# XP_017265612.1 – ES1 protein homolog, mitochondrial-like in Kryptolebias marmoratus

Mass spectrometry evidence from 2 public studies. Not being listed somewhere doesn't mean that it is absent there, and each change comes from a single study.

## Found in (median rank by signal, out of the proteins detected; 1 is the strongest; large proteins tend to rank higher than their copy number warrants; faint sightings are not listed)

• forebrain [#82 of 1200 (1 study)]
• brain [#90 of 810 (1 study)]
• liver [#190 of 800 (1 study)]